Title: Chlamydomonas reinhardtii ATP6, Mitochondrial F1F0 ATP synthase subunit 6___(1 of 1) PTHR11410//PTHR11410:SF0 - ATP SYNTHASE SUBUNIT A // ATP SYNTHASE SUBUNIT A

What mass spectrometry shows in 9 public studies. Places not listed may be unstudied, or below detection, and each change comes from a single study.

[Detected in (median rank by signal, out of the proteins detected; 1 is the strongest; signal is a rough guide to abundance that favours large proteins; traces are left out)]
cultured cells	no. 880 of 2800 (7 studies, 320 to 1900)

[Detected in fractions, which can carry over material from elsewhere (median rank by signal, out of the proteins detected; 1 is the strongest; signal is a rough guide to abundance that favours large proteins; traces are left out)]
cultured cells, thylakoid membranes	no. 160 of 1300 (1 study)
cultured cells, mitochondria	no. 140 of 600 (1 study)
cultured cells, thylakoids	no. 360 of 2200 (1 study)